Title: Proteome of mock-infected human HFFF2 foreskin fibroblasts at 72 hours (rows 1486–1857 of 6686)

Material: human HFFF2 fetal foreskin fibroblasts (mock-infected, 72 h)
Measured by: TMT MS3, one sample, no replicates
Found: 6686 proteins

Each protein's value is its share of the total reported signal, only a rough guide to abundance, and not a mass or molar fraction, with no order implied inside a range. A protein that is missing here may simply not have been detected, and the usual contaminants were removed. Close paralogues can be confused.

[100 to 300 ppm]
ABCF2, ATP-binding cassette sub-family F member 2
ABR, Active breakpoint cluster region-related protein
ACAA2, 3-ketoacyl-CoA thiolase, mitochondrial
ACAP2, Arf-GAP with coiled-coil, ANK repeat and PH domain-containing protein 2
ACOT2, Acyl-coenzyme A thioesterase 2, mitochondrial
ACOX1, Peroxisomal acyl-coenzyme A oxidase 1
ACTR1A, Alpha-centractin
ADAM9, Disintegrin and metalloproteinase domain-containing protein 9
ADPRS, ADP-ribosylhydrolase ARH3
AFAP1, Actin filament-associated protein 1
AGK, Acylglycerol kinase, mitochondrial
AHCTF1, Protein ELYS
AIP, AH receptor-interacting protein
AKR7A2, Aflatoxin B1 aldehyde reductase member 2
ANKRD17, Ankyrin repeat domain-containing protein 17
ANKRD28, Serine/threonine-protein phosphatase 6 regulatory ankyrin repeat subunit A
ANO10, Anoctamin-10
AP1B1, AP-1 complex subunit beta-1
AP1M1, AP-1 complex subunit mu-1
APMAP, Adipocyte plasma membrane-associated protein
APP, Amyloid-beta precursor protein
ARAP1, Arf-GAP with Rho-GAP domain, ANK repeat and PH domain-containing protein 1
ARFIP1, Arfaptin-1
ARHGAP17, Rho GTPase-activating protein 17
ARHGAP5, Rho GTPase-activating protein 5
ARHGEF12, Rho guanine nucleotide exchange factor 12
ATOX1, Copper transport protein ATOX1
ATP6V1C1, V-type proton ATPase subunit C 1
ATXN10, Ataxin-10
BAZ1B, Tyrosine-protein kinase BAZ1B
BCAT1, Branched-chain-amino-acid aminotransferase, cytosolic
BICD2, Protein bicaudal D homolog 2
BMP1, Bone morphogenetic protein 1
BRD4, Bromodomain-containing protein 4
BTF3, Transcription factor BTF3
CAMK2G, Calcium/calmodulin-dependent protein kinase type II subunit gamma
CCDC22, Coiled-coil domain-containing protein 22
CCDC50, Coiled-coil domain-containing protein 50
CCDC6, Coiled-coil domain-containing protein 6
CCDC88A, Girdin
CD46, Membrane cofactor protein
CD59, CD59 glycoprotein
CD63, CD63 antigen
CDC23, Cell division cycle protein 23 homolog
CDC73, Parafibromin
CHAMP1, Chromosome alignment-maintaining phosphoprotein 1
CHMP2B, Charged multivesicular body protein 2b
CHMP5, Charged multivesicular body protein 5
CLTA, Clathrin light chain A
CLUH, Clustered mitochondria protein homolog
CMAS, N-acylneuraminate cytidylyltransferase
CMBL, Carboxymethylenebutenolidase homolog
CNDP2, Cytosolic non-specific dipeptidase
COG2, Conserved oligomeric Golgi complex subunit 2
COG3, Conserved oligomeric Golgi complex subunit 3
COG4, Conserved oligomeric Golgi complex subunit 4
COPE, Coatomer subunit epsilon
COPG2, Coatomer subunit gamma-2
COPS5, COP9 signalosome complex subunit 5
CPSF7, Cleavage and polyadenylation specificity factor subunit 7
CPT2, Carnitine O-palmitoyltransferase 2, mitochondrial
CRYZ, Quinone oxidoreductase
CTBP2, C-terminal-binding protein 2
CTHRC1, Collagen triple helix repeat-containing protein 1
CUL2, Cullin-2
CUX1, Homeobox protein cut-like 1
CXCL12, Stromal cell-derived factor 1
CYB5R2, NADH-cytochrome b5 reductase 2
CZIB, CXXC motif containing zinc binding protein
DCLK2, Serine/threonine-protein kinase DCLK2
DCTN3, Dynactin subunit 3
DDX23, Probable ATP-dependent RNA helicase DDX23
DDX24, ATP-dependent RNA helicase DDX24
DDX27, Probable ATP-dependent RNA helicase DDX27
DDX42, ATP-dependent RNA helicase DDX42
DENND2B, DENN domain-containing protein 2B
DIDO1, Death-inducer obliterator 1
DIS3, Exosome complex exonuclease RRP44
DLAT, Dihydrolipoyllysine-residue acetyltransferase component of pyruvate dehydrogenase complex, mitochondrial
DLG1, Disks large homolog 1
DLG5, Disks large homolog 5
DNAJA2, DnaJ homolog subfamily A member 2
DNAJB1, DnaJ homolog subfamily B member 1
DNAJB11, DnaJ homolog subfamily B member 11
DNAJC11, DnaJ homolog subfamily C member 11
DPP9, Dipeptidyl peptidase 9
DRG2, Developmentally-regulated GTP-binding protein 2
DYNLRB1, Dynein light chain roadblock-type 1
ECE1, Endothelin-converting enzyme 1
ECI2, Enoyl-CoA delta isomerase 2
EFHD2, EF-hand domain-containing protein D2
EFL1, Elongation factor-like GTPase 1
EGFR, Epidermal growth factor receptor
EIF1AX, Eukaryotic translation initiation factor 1A, X-chromosomal
EIF2B3, Translation initiation factor eIF2B subunit gamma
EIF3H, Eukaryotic translation initiation factor 3 subunit H
EIF4E, Eukaryotic translation initiation factor 4E
EIF6, Eukaryotic translation initiation factor 6
ELP1, Elongator complex protein 1
EMD, Emerin
ENSA, Alpha-endosulfine
EOGT, EGF domain-specific O-linked N-acetylglucosamine transferase
EP300, Histone acetyltransferase p300
EPS8, Epidermal growth factor receptor kinase substrate 8
ERLEC1, Endoplasmic reticulum lectin 1
ERLIN1, Erlin-1
EWSR1, RNA-binding protein EWS
EXOC8, Exocyst complex component 8
EXOSC10, Exosome complex component 10
FABP3, Fatty acid-binding protein, heart
FAM114A2, Protein FAM114A2
FARSA, Phenylalanine--tRNA ligase alpha subunit
FAS, Tumor necrosis factor receptor superfamily member 6
FAU, Ubiquitin-like FUBI-ribosomal protein eS30 fusion protein
FHOD1, FH1/FH2 domain-containing protein 1
FILIP1L, Filamin A-interacting protein 1-like
FTL, Ferritin light chain
FUBP3, Far upstream element-binding protein 3
GAPVD1, GTPase-activating protein and VPS9 domain-containing protein 1
GBA1, Lysosomal acid glucosylceramidase
GET3, ATPase GET3
GGH, Gamma-glutamyl hydrolase
GLB1, Beta-galactosidase
GNA11, Guanine nucleotide-binding protein subunit alpha-11
GNPDA1, Glucosamine-6-phosphate deaminase 1
GOLGA5, Golgin subfamily A member 5
GPX1, Glutathione peroxidase 1
GRHPR, Glyoxylate reductase/hydroxypyruvate reductase
GRPEL1, GrpE protein homolog 1, mitochondrial
GSR, Glutathione reductase, mitochondrial
GTF3C1, General transcription factor 3C polypeptide 1
GULP1, PTB domain-containing engulfment adapter protein 1
H1-10, Histone H1.10
H2BC26, Histone H2B type 3-B
HEBP1, Heme-binding protein 1
HINT1, Adenosine 5'-monophosphoramidase HINT1
HMGA1, High mobility group protein HMG-I/HMG-Y
HNRNPH3, Heterogeneous nuclear ribonucleoprotein H3
HSPB6, Heat shock protein beta-6
HTATSF1, 17S U2 SnRNP complex component HTATSF1
IFIT5, Interferon-induced protein with tetratricopeptide repeats 5
IGBP1, Immunoglobulin-binding protein 1
IGFBP4, Insulin-like growth factor-binding protein 4
IGFBP7, Insulin-like growth factor-binding protein 7
IK, Protein Red
IKBKG, NF-kappa-B essential modulator
ILVBL, 2-hydroxyacyl-CoA lyase 2
IPO9, Importin-9
IQGAP3, Ras GTPase-activating-like protein IQGAP3
ISCU, Iron-sulfur cluster assembly enzyme ISCU
ITGA6, Integrin alpha-6
ITGB5, Integrin beta-5
ITPR2, Inositol 1,4,5-trisphosphate-gated calcium channel ITPR2
ITPR3, Inositol 1,4,5-trisphosphate-gated calcium channel ITPR3
JAK1, Tyrosine-protein kinase JAK1
JCAD, Junctional cadherin 5-associated protein
JPT2, Jupiter microtubule associated homolog 2
KIF13A, Kinesin-like protein KIF13A
KIF1C, Kinesin-like protein KIF1C
KNTC1, Kinetochore-associated protein 1
KPNA3, Importin subunit alpha-4
LACTB, Serine beta-lactamase-like protein LACTB, mitochondrial
LACTB2, Endoribonuclease LACTB2
LAMP1, Lysosome-associated membrane glycoprotein 1
LAMP2, Lysosome-associated membrane glycoprotein 2
LANCL1, Glutathione S-transferase LANCL1
LARP7, La-related protein 7
LIMCH1, LIM and calponin homology domains-containing protein 1
LNPEP, Leucyl-cystinyl aminopeptidase
LOX, Protein-lysine 6-oxidase
LRRC40, Leucine-rich repeat-containing protein 40
LSG1, Large subunit GTPase 1 homolog
LSS, Lanosterol synthase
LTN1, E3 ubiquitin-protein ligase listerin
LUC7L2, Putative RNA-binding protein Luc7-like 2
MAD1L1, Mitotic spindle assembly checkpoint protein MAD1
MAN2B1, Lysosomal alpha-mannosidase
MANF, Mesencephalic astrocyte-derived neurotrophic factor
MAP1S, Microtubule-associated protein 1S
MAP2K3, Dual specificity mitogen-activated protein kinase kinase 3
MAPKAPK2, MAP kinase-activated protein kinase 2
MARK3, MAP/microtubule affinity-regulating kinase 3
MAT2B, Methionine adenosyltransferase 2 subunit beta
MBNL2, Muscleblind-like protein 2
MCM2, DNA replication licensing factor MCM2
MCM3, DNA replication licensing factor MCM3
MCM5, DNA replication licensing factor MCM5
MCTS1, Malignant T-cell-amplified sequence 1
MCU, Calcium uniporter protein, mitochondrial
ME1, NADP-dependent malic enzyme
METAP1, Methionine aminopeptidase 1
METTL3, N(6)-adenosine-methyltransferase catalytic subunit METTL3
MICU1, Calcium uptake protein 1, mitochondrial
MINPP1, Multiple inositol polyphosphate phosphatase 1
MMS19, MMS19 nucleotide excision repair protein homolog
MOGS, Mannosyl-oligosaccharide glucosidase
MOXD1, DBH-like monooxygenase protein 1
MRE11, Double-strand break repair protein MRE11
MRPL16, Large ribosomal subunit protein uL16m
MRPS22, Small ribosomal subunit protein mS22
MTREX, Exosome RNA helicase MTR4
MYPN, Myopalladin
NAA25, N-alpha-acetyltransferase 25, NatB auxiliary subunit
NAA35, N-alpha-acetyltransferase 35, NatC auxiliary subunit
NASP, Nuclear autoantigenic sperm protein
NDUFA10, NADH dehydrogenase [ubiquinone] 1 alpha subcomplex subunit 10, mitochondrial
NEDD4, E3 ubiquitin-protein ligase NEDD4
NHERF1, Na(+)/H(+) exchange regulatory cofactor NHE-RF1
NHERF2, Na(+)/H(+) exchange regulatory cofactor NHE-RF2
NHLRC2, NHL repeat-containing protein 2
NIFK, MKI67 FHA domain-interacting nucleolar phosphoprotein
NIPSNAP2, Protein NipSnap homolog 2
NOC3L, Nucleolar complex protein 3 homolog
NOL6, Nucleolar protein 6
NPLOC4, Nuclear protein localization protein 4 homolog
NTN4, Netrin-4
NUDCD1, NudC domain-containing protein 1
OCRL, Inositol polyphosphate 5-phosphatase OCRL
OSTF1, Osteoclast-stimulating factor 1
P3H2, Prolyl 3-hydroxylase 2
PABPN1, Polyadenylate-binding protein 2
PARD3, Partitioning defective 3 homolog
PBDC1, Protein PBDC1
PBRM1, Protein polybromo-1
PDHA1, Pyruvate dehydrogenase E1 component subunit alpha, somatic form, mitochondrial
PDPR, Pyruvate dehydrogenase phosphatase regulatory subunit, mitochondrial
PEA15, Astrocytic phosphoprotein PEA-15
PFAS, Phosphoribosylformylglycinamidine synthase
PFDN5, Prefoldin subunit 5
PGM2, Phosphopentomutase
PHLDB2, Pleckstrin homology-like domain family B member 2
PI4KA, Phosphatidylinositol 4-kinase alpha
PIK3C2A, Phosphatidylinositol 4-phosphate 3-kinase C2 domain-containing subunit alpha
PITPNA, Phosphatidylinositol transfer protein alpha isoform
PLPBP, Pyridoxal phosphate homeostasis protein
PMM2, Phosphomannomutase 2
PNP, Purine nucleoside phosphorylase
POFUT2, GDP-fucose protein O-fucosyltransferase 2
PPFIA1, Liprin-alpha-1
PPID, Peptidyl-prolyl cis-trans isomerase D
PPIF, Peptidyl-prolyl cis-trans isomerase F, mitochondrial
PPP1CC, Serine/threonine-protein phosphatase PP1-gamma catalytic subunit
PPP1R21, Protein phosphatase 1 regulatory subunit 21
PPP1R9B, Neurabin-2
PPP2R5C, Serine/threonine-protein phosphatase 2A 56 kDa regulatory subunit gamma isoform
PRKAA1, 5'-AMP-activated protein kinase catalytic subunit alpha-1
PRPF3, U4/U6 small nuclear ribonucleoprotein Prp3
PRPF31, U4/U6 small nuclear ribonucleoprotein Prp31
PRPS1, Ribose-phosphate pyrophosphokinase 1
PSMB2, Proteasome subunit beta type-2
PSMB6, Proteasome subunit beta type-6
PSMD5, 26S proteasome non-ATPase regulatory subunit 5
PSMD7, 26S proteasome non-ATPase regulatory subunit 7
PSPC1, Paraspeckle component 1
PTGR1, Prostaglandin reductase 1
PTPA, Serine/threonine-protein phosphatase 2A activator
PTPN1, Tyrosine-protein phosphatase non-receptor type 1
PTPRK, Receptor-type tyrosine-protein phosphatase kappa
PUM3, Pumilio homolog 3
RAB10, Ras-related protein Rab-10
RAB13, Ras-related protein Rab-13
RAB18, Ras-related protein Rab-18
RABEP2, Rab GTPase-binding effector protein 2
RABGAP1, Rab GTPase-activating protein 1
RABGEF1, Rab5 GDP/GTP exchange factor
RAC1, Ras-related C3 botulinum toxin substrate 1
RALA, Ras-related protein Ral-A
RANBP1, Ran-specific GTPase-activating protein
RAP2B, Ras-related protein Rap-2b
RASA3, Ras GTPase-activating protein 3
RBM28, RNA-binding protein 28
RCN3, Reticulocalbin-3
REEP5, Receptor expression-enhancing protein 5
RELCH, RAB11-binding protein RELCH
RIPK1, Receptor-interacting serine/threonine-protein kinase 1
RMDN1, Regulator of microtubule dynamics protein 1
RPL27A, Large ribosomal subunit protein uL15
RPLP2, Large ribosomal subunit protein P2
RPS14, Small ribosomal subunit protein uS11
RPS20, Small ribosomal subunit protein uS10
RPS27, Small ribosomal subunit protein eS27
RPS5, Small ribosomal subunit protein uS7
RRM1, Ribonucleoside-diphosphate reductase large subunit
RTN4, Reticulon-4
SAMHD1, Deoxynucleoside triphosphate triphosphohydrolase SAMHD1
SARNP, SAP domain-containing ribonucleoprotein
SASH1, SAM and SH3 domain-containing protein 1
SCYL1, N-terminal kinase-like protein
SEC22B, Vesicle-trafficking protein SEC22b
SEPTIN11, Septin-11
SERPINB1, Leukocyte elastase inhibitor
SERPINB8, Serpin B8
SGCB, Beta-sarcoglycan
SH3GLB1, Endophilin-B1
SHROOM3, Protein Shroom3
SKP1, S-phase kinase-associated protein 1
SMARCA1, SWI/SNF-related matrix-associated actin-dependent regulator of chromatin subfamily A member 1
SMARCC1, SWI/SNF complex subunit SMARCC1
SMC4, Structural maintenance of chromosomes protein 4
SNAP23, Synaptosomal-associated protein 23
SNRPA, U1 small nuclear ribonucleoprotein A
SNX12, Sorting nexin-12
SORD, Sorbitol dehydrogenase
SPCS2, Signal peptidase complex subunit 2
SQOR, Sulfide:quinone oxidoreductase, mitochondrial
SRP14, Signal recognition particle 14 kDa protein
SRSF3, Serine/arginine-rich splicing factor 3
SRSF9, Serine/arginine-rich splicing factor 9
STAU1, Double-stranded RNA-binding protein Staufen homolog 1
STIM1, Stromal interaction molecule 1
STING1, Stimulator of interferon genes protein
STOML2, Stomatin-like protein 2, mitochondrial
STT3B, Dolichyl-diphosphooligosaccharide--protein glycosyltransferase subunit STT3B
SUB1, Activated RNA polymerase II transcriptional coactivator p15
SUMO3, Small ubiquitin-related modifier 3
SUN2, SUN domain-containing protein 2
SURF6, Surfeit locus protein 6
SYMPK, Symplekin
TACC1, Transforming acidic coiled-coil-containing protein 1
TBC1D15, TBC1 domain family member 15
TBC1D5, TBC1 domain family member 5
TBCD, Tubulin-specific chaperone D
TCEA1, Transcription elongation factor A protein 1
TCIRG1, V-type proton ATPase 116 kDa subunit a 3
TDRD7, Tudor domain-containing protein 7
TFAM, Transcription factor A, mitochondrial
THOC2, THO complex subunit 2
THY1, Thy-1 membrane glycoprotein
THYN1, Thymocyte nuclear protein 1
TIPRL, TIP41-like protein
TMED2, Transmembrane emp24 domain-containing protein 2
TMED7, Transmembrane emp24 domain-containing protein 7
TMPO, Lamina-associated polypeptide 2, isoform alpha
TOR1AIP1, Torsin-1A-interacting protein 1
TOR4A, Torsin-4A
TPMT, Thiopurine S-methyltransferase
TRAPPC8, Trafficking protein particle complex subunit 8
TSFM, Elongation factor Ts, mitochondrial
TTC1, Tetratricopeptide repeat protein 1
TTLL12, Tubulin--tyrosine ligase-like protein 12
TUBA1C, Tubulin alpha-1C chain
TWF2, Twinfilin-2
TXNDC17, Thioredoxin domain-containing protein 17
UAP1, UDP-N-acetylhexosamine pyrophosphorylase
UBA3, NEDD8-activating enzyme E1 catalytic subunit
UBE2I, SUMO-conjugating enzyme UBC9
UBE2M, NEDD8-conjugating enzyme Ubc12
UBE2V1, Ubiquitin-conjugating enzyme E2 variant 1
UBE2Z, Ubiquitin-conjugating enzyme E2 Z
UBE3C, Ubiquitin-protein ligase E3C
UBE4B, Ubiquitin conjugation factor E4 B
UBR1, E3 ubiquitin-protein ligase UBR1
UGGT2, UDP-glucose:glycoprotein glucosyltransferase 2
UQCRFS1, Cytochrome b-c1 complex subunit Rieske, mitochondrial
UROD, Uroporphyrinogen decarboxylase
USP15, Ubiquitin carboxyl-terminal hydrolase 15
USP24, Ubiquitin carboxyl-terminal hydrolase 24
USP4, Ubiquitin carboxyl-terminal hydrolase 4
UTP6, U3 small nucleolar RNA-associated protein 6 homolog
VAV2, Guanine nucleotide exchange factor VAV2
VCPIP1, Deubiquitinating protein VCPIP1
VPS11, Vacuolar protein sorting-associated protein 11 homolog
VPS29, Vacuolar protein sorting-associated protein 29
VPS33A, Vacuolar protein sorting-associated protein 33A
VPS50, Syndetin
VPS53, Vacuolar protein sorting-associated protein 53 homolog
WDR48, WD repeat-containing protein 48
WNK1, Serine/threonine-protein kinase WNK1
XRN1, 5'-3' exoribonuclease 1
YBX3, Y-box-binding protein 3
YTHDF3, YTH domain-containing family protein 3
ZPR1, Zinc finger protein ZPR1